MYL12B (Myosin light chain 12B) in Sus scrofa

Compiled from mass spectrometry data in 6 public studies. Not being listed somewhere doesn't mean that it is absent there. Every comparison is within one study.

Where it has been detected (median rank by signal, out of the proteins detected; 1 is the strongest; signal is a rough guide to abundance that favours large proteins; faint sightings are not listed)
lung [rank 79 of 6100 (1 study)]
pancreatic ductal organoids [rank 170 of 8300 (1 study)]
pancreas [rank 230 of 6900 (1 study)]
blood plasma [rank 230 of 1000 (1 study)]
caudate nucleus [rank 830 of 5100 (1 study)]
cerebral cortex [rank 940 of 4600 (1 study)]

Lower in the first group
abdominal sepsis with early APRV vs sham laparotomy — blood plasma of female Yorkshire pigs depleted of abundant proteins, 36 h into the experiment — 2.6-fold (n=4)